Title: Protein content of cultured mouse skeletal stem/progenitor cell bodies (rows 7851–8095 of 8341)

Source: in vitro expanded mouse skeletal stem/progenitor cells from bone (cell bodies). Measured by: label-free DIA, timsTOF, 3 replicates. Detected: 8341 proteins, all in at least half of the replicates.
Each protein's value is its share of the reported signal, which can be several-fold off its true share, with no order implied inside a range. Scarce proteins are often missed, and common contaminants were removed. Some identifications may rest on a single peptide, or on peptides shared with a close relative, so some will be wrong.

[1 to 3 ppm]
{"symbol": "Abhd1", "description": "Protein ABHD1"}
{"symbol": "Abhd13", "description": "Protein ABHD13"}
{"symbol": "Actg2", "description": "Actin, gamma-enteric smooth muscle"}
{"symbol": "Adcy2", "description": "Adenylate cyclase type 2"}
{"symbol": "Adh1", "description": "Alcohol dehydrogenase 1"}
{"symbol": "Aig1", "description": "Androgen-induced gene 1 protein"}
{"symbol": "Aldh1a3", "description": "Retinaldehyde dehydrogenase 3"}
{"symbol": "Ambra1", "description": "Activating molecule in BECN1-regulated autophagy protein 1"}
{"symbol": "Amn1", "description": "Protein AMN1 homolog"}
{"symbol": "Ampd1", "description": "AMP deaminase 1"}
{"symbol": "Angptl4", "description": "Angiopoietin-related protein 4"}
{"symbol": "Ankrd16", "description": "Ankyrin repeat domain-containing protein 16"}
{"symbol": "Arhgap12", "description": "Rho GTPase-activating protein 12"}
{"symbol": "Arid3a", "description": "AT-rich interactive domain-containing protein 3A"}
{"symbol": "Arl13b", "description": "ADP-ribosylation factor-like protein 13B"}
{"symbol": "Arl15", "description": "ADP-ribosylation factor-like protein 15"}
{"symbol": "Arl5c", "description": "ADP-ribosylation factor-like protein 5C"}
{"symbol": "Arvcf", "description": "Splicing regulator ARVCF"}
{"symbol": "Atraid", "description": "All-trans retinoic acid-induced differentiation factor"}
{"symbol": "Bcdin3d", "description": "RNA 5'-monophosphate methyltransferase"}
{"symbol": "Bclaf3", "description": "BCLAF1 and THRAP3 family member 3"}
{"symbol": "Brf1", "description": "Transcription factor IIIB 90 kDa subunit"}
{"symbol": "Bst1", "description": "ADP-ribosyl cyclase/cyclic ADP-ribose hydrolase 2"}
{"symbol": "C1ra", "description": "Complement C1r-A subcomponent"}
{"symbol": "Camk4", "description": "Calcium/calmodulin-dependent protein kinase type IV"}
{"symbol": "Cavin4", "description": "Caveolae-associated protein 4"}
{"symbol": "Cbx2", "description": "Chromobox protein homolog 2"}
{"symbol": "Ccl9", "description": "C-C motif chemokine 9"}
{"symbol": "Ccnt2", "description": "Cyclin-T2"}
{"symbol": "Cd300c2", "description": "CMRF-35-like molecule 4"}
{"symbol": "Cd300ld", "description": "CMRF35-like molecule 5"}
{"symbol": "Cd59a", "description": "CD59A glycoprotein"}
{"symbol": "Cdk8", "description": "Cyclin-dependent kinase 8"}
{"symbol": "Cds1", "description": "Phosphatidate cytidylyltransferase 1"}
{"symbol": "Cenph", "description": "Centromere protein H"}
{"symbol": "Cep135", "description": "Centrosomal protein of 135 kDa"}
{"symbol": "Champ1", "description": "Chromosome alignment-maintaining phosphoprotein 1"}
{"symbol": "Chml", "description": "Rab proteins geranylgeranyltransferase component A 2"}
{"symbol": "Chst2", "description": "Carbohydrate sulfotransferase 2"}
{"symbol": "Cir1", "description": "Corepressor interacting with RBPJ 1"}
{"symbol": "Cox11", "description": "Cytochrome c oxidase assembly protein COX11, mitochondrial"}
{"symbol": "Cpne8", "description": "Copine-8"}
{"symbol": "Cps1", "description": "Carbamoyl-phosphate synthase [ammonia], mitochondrial"}
{"symbol": "Crim1", "description": "Cysteine-rich motor neuron 1 protein"}
{"symbol": "Ctdsp2", "description": "Carboxy-terminal domain RNA polymerase II polypeptide A small phosphatase 2"}
{"symbol": "Cxcl9", "description": "C-X-C motif chemokine 9"}
{"symbol": "Dagla", "description": "Diacylglycerol lipase-alpha"}
{"symbol": "Dapk2", "description": "Death-associated protein kinase 2"}
{"symbol": "Dapp1", "description": "Dual adapter for phosphotyrosine and 3-phosphotyrosine and 3-phosphoinositide"}
{"symbol": "Dennd1b", "description": "DENN domain-containing protein 1B"}
{"symbol": "Dhx34", "description": "Probable ATP-dependent RNA helicase DHX34"}
{"symbol": "Dlg4", "description": "Disks large homolog 4"}
{"symbol": "Dnajc4", "description": "DnaJ homolog subfamily C member 4"}
{"symbol": "Dpep2", "description": "Dipeptidase 2"}
{"symbol": "Edrf1", "description": "Erythroid differentiation-related factor 1"}
{"symbol": "Eeig2", "description": "EEIG family member 2"}
{"symbol": "Efemp1", "description": "EGF-containing fibulin-like extracellular matrix protein 1"}
{"symbol": "Efnb2", "description": "Ephrin-B2"}
{"symbol": "Epc1", "description": "Enhancer of polycomb homolog 1"}
{"symbol": "Ercc6", "description": "DNA excision repair protein ERCC-6"}
{"symbol": "Ern1", "description": "Serine/threonine-protein kinase/endoribonuclease IRE1"}
{"symbol": "Ezh1", "description": "Histone-lysine N-methyltransferase EZH1"}
{"symbol": "Fam185a", "description": "Protein FAM185A"}
{"symbol": "Fancd2", "description": "Fanconi anemia group D2 protein homolog"}
{"symbol": "Fbxo11", "description": "F-box only protein 11"}
{"symbol": "Fmo2", "description": "Dimethylaniline monooxygenase [N-oxide-forming] 2"}
{"symbol": "FRRS1", "description": "Ferric-chelate reductase 1"}
{"symbol": "Gemin7", "description": "Gem-associated protein 7"}
{"symbol": "Gen1", "description": "Flap endonuclease GEN homolog 1"}
{"symbol": "Gli3", "description": "Transcriptional activator GLI3"}
{"symbol": "Gmcl1", "description": "Germ cell-less protein-like 1"}
{"symbol": "Gnb5", "description": "Guanine nucleotide-binding protein subunit beta-5"}
{"symbol": "Gpatch2", "description": "G patch domain-containing protein 2"}
{"symbol": "Gpatch4", "description": "G patch domain-containing protein 4"}
{"symbol": "Gtf2h1", "description": "General transcription factor IIH subunit 1"}
{"symbol": "Gucy1a1", "description": "Guanylate cyclase soluble subunit alpha-1"}
{"symbol": "Hace1", "description": "E3 ubiquitin-protein ligase HACE1"}
{"symbol": "Heg1", "description": "Protein HEG homolog 1"}
{"symbol": "Hsf1", "description": "Heat shock factor protein 1"}
{"symbol": "Ids", "description": "Iduronate 2-sulfatase"}
{"symbol": "Ift80", "description": "Intraflagellar transport protein 80 homolog"}
{"symbol": "Igf1", "description": "Insulin-like growth factor 1"}
{"symbol": "Igfals", "description": "Insulin-like growth factor-binding protein complex acid labile subunit"}
{"symbol": "Il6ra", "description": "Interleukin-6 receptor subunit alpha"}
{"symbol": "Ing1", "description": "Inhibitor of growth protein 1"}
{"symbol": "Itgad", "description": "Integrin alpha-D"}
{"symbol": "Jcad", "description": "Junctional cadherin 5-associated protein"}
{"symbol": "Kank4", "description": "KN motif and ankyrin repeat domain-containing protein 4"}
{"symbol": "Kansl2", "description": "KAT8 regulatory NSL complex subunit 2"}
{"symbol": "Kctd9", "description": "BTB/POZ domain-containing protein KCTD9"}
{"symbol": "Kif21b", "description": "Kinesin-like protein KIF21B"}
{"symbol": "Kif2c", "description": "Kinesin-like protein KIF2C"}
{"symbol": "Laptm5", "description": "Lysosomal-associated transmembrane protein 5"}
{"symbol": "Lat", "description": "Linker for activation of T-cells family member 1"}
{"symbol": "Leng1", "description": "Leukocyte receptor cluster member 1 homolog"}
{"symbol": "Limch1", "description": "LIM and calponin homology domains-containing protein 1"}
{"symbol": "Lmo4", "description": "LIM domain transcription factor LMO4"}
{"symbol": "Lrp12", "description": "Low-density lipoprotein receptor-related protein 12"}
{"symbol": "Maml1", "description": "Mastermind-like protein 1"}
{"symbol": "Map3k1", "description": "Mitogen-activated protein kinase kinase kinase 1"}
{"symbol": "Metrnl", "description": "Meteorin-like protein"}
{"symbol": "Mfng", "description": "Beta-1,3-N-acetylglucosaminyltransferase manic fringe"}
{"symbol": "Mfsd14a", "description": "Hippocampus abundant transcript 1 protein"}
{"symbol": "Mfsd14b", "description": "Hippocampus abundant transcript-like protein 1"}
{"symbol": "Mmp17", "description": "Matrix metalloproteinase-17"}
{"symbol": "Mmp19", "description": "Matrix metalloproteinase-19"}
{"symbol": "Mpv17l2", "description": "Mpv17-like protein 2"}
{"symbol": "Mrpl34", "description": "Large ribosomal subunit protein bL34m"}
{"symbol": "Mrpl42", "description": "Large ribosomal subunit protein mL42"}
{"symbol": "Mterf3", "description": "Transcription termination factor 3, mitochondrial"}
{"symbol": "Mtf1", "description": "Metal regulatory transcription factor 1"}
{"symbol": "Myorg", "description": "Myogenesis-regulating glycosidase"}
{"symbol": "Mzt2", "description": "Mitotic-spindle organizing protein 2"}
{"symbol": "Naa80", "description": "N-alpha-acetyltransferase 80"}
{"symbol": "Nbea", "description": "Neurobeachin"}
{"symbol": "Nectin1", "description": "Nectin-1"}
{"symbol": "Neurl4", "description": "Neuralized-like protein 4"}
{"symbol": "Nfe2l1", "description": "Endoplasmic reticulum membrane sensor NFE2L1"}
{"symbol": "Nfe2l2", "description": "Nuclear factor erythroid 2-related factor 2"}
{"symbol": "Ninj1", "description": "Ninjurin-1"}
{"symbol": "Notch3", "description": "Neurogenic locus notch homolog protein 3"}
{"symbol": "Nr1h2", "description": "Oxysterols receptor LXR-beta"}
{"symbol": "Nsmce3", "description": "Non-structural maintenance of chromosomes element 3 homolog"}
{"symbol": "Nudt15", "description": "Nucleotide triphosphate diphosphatase NUDT15"}
{"symbol": "Olfml2b", "description": "Olfactomedin-like protein 2B"}
{"symbol": "P4htm", "description": "Transmembrane prolyl 4-hydroxylase"}
{"symbol": "Padi2", "description": "Protein-arginine deiminase type-2"}
{"symbol": "Pamr1", "description": "Inactive serine protease PAMR1"}
{"symbol": "Paqr4", "description": "Progestin and adipoQ receptor family member 4"}
{"symbol": "Pbx2", "description": "Pre-B-cell leukemia transcription factor 2"}
{"symbol": "PcgF3", "description": "Polycomb group RING finger protein 3"}
{"symbol": "Pde3b", "description": "cGMP-inhibited 3',5'-cyclic phosphodiesterase 3B"}
{"symbol": "Pde8a", "description": "High affinity cAMP-specific and IBMX-insensitive 3',5'-cyclic phosphodiesterase 8A"}
{"symbol": "Pdss2", "description": "All trans-polyprenyl-diphosphate synthase PDSS2"}
{"symbol": "Phrf1", "description": "PHD and RING finger domain-containing protein 1"}
{"symbol": "Pilrb2", "description": "Paired immunoglobulin-like type 2 receptor beta-2"}
{"symbol": "Plekhm1", "description": "Pleckstrin homology domain-containing family M member 1"}
{"symbol": "Pomk", "description": "Protein O-mannose kinase"}
{"symbol": "Pou2f1", "description": "POU domain, class 2, transcription factor 1"}
{"symbol": "Ppp1r16a", "description": "Protein phosphatase 1 regulatory subunit 16A"}
{"symbol": "Ppp6r2", "description": "Serine/threonine-protein phosphatase 6 regulatory subunit 2"}
{"symbol": "Prag1", "description": "Inactive tyrosine-protein kinase PRAG1"}
{"symbol": "Pram1", "description": "PML-RARA-regulated adapter molecule 1"}
{"symbol": "Prkcq", "description": "Protein kinase C theta type"}
{"symbol": "Prr12", "description": "Proline-rich protein 12"}
{"symbol": "Psd3", "description": "PH and SEC7 domain-containing protein 3"}
{"symbol": "Ptcd1", "description": "Pentatricopeptide repeat-containing protein 1, mitochondrial"}
{"symbol": "Ptn", "description": "Pleiotrophin"}
{"symbol": "Ptprd", "description": "Receptor-type tyrosine-protein phosphatase delta"}
{"symbol": "Ptpro", "description": "Receptor-type tyrosine-protein phosphatase O"}
{"symbol": "Ptprs", "description": "Receptor-type tyrosine-protein phosphatase S"}
{"symbol": "Q8R3Y5", "description": "Uncharacterized protein C19orf47 homolog"}
{"symbol": "Q9D2X8", "description": "Uncharacterized protein C8orf76 homolog"}
{"symbol": "Rab27a", "description": "Ras-related protein Rab-27A"}
{"symbol": "Rab37", "description": "Ras-related protein Rab-37"}
{"symbol": "Rad18", "description": "E3 ubiquitin-protein ligase RAD18"}
{"symbol": "Rad54l2", "description": "Helicase ARIP4"}
{"symbol": "Rai1", "description": "Retinoic acid-induced protein 1"}
{"symbol": "Ralgps2", "description": "Ras-specific guanine nucleotide-releasing factor RalGPS2"}
{"symbol": "Rassf4", "description": "Ras association domain-containing protein 4"}
{"symbol": "Rbm12b2", "description": "RNA-binding protein 12B-B"}
{"symbol": "Rbmx", "description": "RNA-binding motif protein, X chromosome"}
{"symbol": "Reck", "description": "Reversion-inducing cysteine-rich protein with Kazal motifs"}
{"symbol": "Repin1", "description": "DNA-binding protein REPIN1"}
{"symbol": "Rhbdd3", "description": "Rhomboid domain-containing protein 3"}
{"symbol": "Rhobtb3", "description": "Rho-related BTB domain-containing protein 3"}
{"symbol": "Rilp", "description": "Rab-interacting lysosomal protein"}
{"symbol": "Rnf145", "description": "RING finger protein 145"}
{"symbol": "Rnf146", "description": "E3 ubiquitin-protein ligase RNF146"}
{"symbol": "Rnf169", "description": "E3 ubiquitin-protein ligase RNF169"}
{"symbol": "Rnf19b", "description": "E3 ubiquitin-protein ligase RNF19B"}
{"symbol": "Rnf41", "description": "E3 ubiquitin-protein ligase NRDP1"}
{"symbol": "Rps6kc1", "description": "Ribosomal protein S6 kinase delta-1"}
{"symbol": "Rtkn", "description": "Rhotekin"}
{"symbol": "Rttn", "description": "Rotatin"}
{"symbol": "S100a14", "description": "Protein S100-A14"}
{"symbol": "S1pr3", "description": "Sphingosine 1-phosphate receptor 3"}
{"symbol": "Sema4b", "description": "Semaphorin-4B"}
{"symbol": "Senp2", "description": "Sentrin-specific protease 2"}
{"symbol": "Sgk3", "description": "Serine/threonine-protein kinase Sgk3"}
{"symbol": "Sh3bp5", "description": "SH3 domain-binding protein 5"}
{"symbol": "Sirt4", "description": "NAD-dependent protein lipoamidase sirtuin-4, mitochondrial"}
{"symbol": "Skt", "description": "Sickle tail protein"}
{"symbol": "Slamf6", "description": "SLAM family member 6"}
{"symbol": "Slc16a7", "description": "Monocarboxylate transporter 2"}
{"symbol": "Slc25a25", "description": "Mitochondrial adenyl nucleotide antiporter SLC25A25"}
{"symbol": "Slc26a6", "description": "Solute carrier family 26 member 6"}
{"symbol": "Slc2a13", "description": "Proton myo-inositol cotransporter"}
{"symbol": "Slc30a4", "description": "Probable proton-coupled zinc antiporter SLC30A4"}
{"symbol": "Slc35a1", "description": "CMP-sialic acid transporter"}
{"symbol": "Slc39a6", "description": "Zinc transporter ZIP6"}
{"symbol": "Slc49a3", "description": "Solute carrier family 49 member A3"}
{"symbol": "Slc4a4", "description": "Electrogenic sodium bicarbonate cotransporter 1"}
{"symbol": "Slc5a6", "description": "Sodium-dependent multivitamin transporter"}
{"symbol": "Slit3", "description": "Slit homolog 3 protein"}
{"symbol": "Snx29", "description": "Sorting nexin-29"}
{"symbol": "Sp7", "description": "Transcription factor Sp7"}
{"symbol": "Spata2", "description": "Spermatogenesis-associated protein 2"}
{"symbol": "Spice1", "description": "Spindle and centriole-associated protein 1"}
{"symbol": "Spin1", "description": "Spindlin-1"}
{"symbol": "Spry4", "description": "Protein sprouty homolog 4"}
{"symbol": "Ssbp3", "description": "Single-stranded DNA-binding protein 3"}
{"symbol": "Styx", "description": "Serine/threonine/tyrosine-interacting protein"}
{"symbol": "Tab1", "description": "TGF-beta-activated kinase 1 and MAP3K7-binding protein 1"}
{"symbol": "Tarm1", "description": "T-cell-interacting, activating receptor on myeloid cells protein 1"}
{"symbol": "Tfb2m", "description": "Dimethyladenosine transferase 2, mitochondrial"}
{"symbol": "Thap12", "description": "52 kDa repressor of the inhibitor of the protein kinase"}
{"symbol": "Thbs3", "description": "Thrombospondin-3"}
{"symbol": "Tlcd2", "description": "TLC domain-containing protein 2"}
{"symbol": "Tmem35b", "description": "Transmembrane protein 35B"}
{"symbol": "Tmem51", "description": "Transmembrane protein 51"}
{"symbol": "Tmem67", "description": "Meckelin"}
{"symbol": "Tmub2", "description": "Transmembrane and ubiquitin-like domain-containing protein 2"}
{"symbol": "Tnfrsf14", "description": "Tumor necrosis factor receptor superfamily member 14"}
{"symbol": "Tnfrsf1a", "description": "Tumor necrosis factor receptor superfamily member 1A"}
{"symbol": "Tnks", "description": "Poly [ADP-ribose] polymerase tankyrase-1"}
{"symbol": "Tnrc6a", "description": "Trinucleotide repeat-containing gene 6A protein"}
{"symbol": "Tnrc6c", "description": "Trinucleotide repeat-containing gene 6C protein"}
{"symbol": "Tns2", "description": "Tensin-2"}
{"symbol": "Traf3ip2", "description": "E3 ubiquitin ligase TRAF3IP2"}
{"symbol": "Trim35", "description": "E3 ubiquitin-protein ligase TRIM35"}
{"symbol": "Trub1", "description": "Pseudouridylate synthase TRUB1"}
{"symbol": "Tspan13", "description": "Tetraspanin-13"}
{"symbol": "Tspan7", "description": "Tetraspanin-7"}
{"symbol": "Ttyh2", "description": "Protein tweety homolog 2"}
{"symbol": "Tut4", "description": "Terminal uridylyltransferase 4"}
{"symbol": "Tysnd1", "description": "Peroxisomal leader peptide-processing protease"}
{"symbol": "Ubxn2a", "description": "UBX domain-containing protein 2A"}
{"symbol": "Ubxn2b", "description": "UBX domain-containing protein 2B"}
{"symbol": "Usp34", "description": "Ubiquitin carboxyl-terminal hydrolase 34"}
{"symbol": "Vopp1", "description": "WW domain binding protein VOPP1"}
{"symbol": "Wdr59", "description": "GATOR2 complex protein WDR59"}
{"symbol": "Whamm", "description": "WASP homolog-associated protein with actin, membranes and microtubules"}
{"symbol": "Xpnpep2", "description": "Xaa-Pro aminopeptidase 2"}
{"symbol": "Yeats2", "description": "YEATS domain-containing protein 2"}
{"symbol": "Zbed6", "description": "Zinc finger BED domain-containing protein 6"}
{"symbol": "Zbtb45", "description": "Zinc finger and BTB domain-containing protein 45"}
{"symbol": "Zc3hav1l", "description": "Zinc finger CCCH-type antiviral protein 1-like"}
{"symbol": "Zdhhc9", "description": "Palmitoyltransferase ZDHHC9"}
{"symbol": "Zfp2", "description": "Zinc finger protein ZFP2"}
{"symbol": "Zmym3", "description": "Zinc finger MYM-type protein 3"}
{"symbol": "Znf335", "description": "Zinc finger protein 335"}
{"symbol": "Znf592", "description": "Zinc finger protein 592"}
{"symbol": "Znf703", "description": "Zinc finger protein 703"}
{"symbol": "Zwilch", "description": "Protein zwilch homolog"}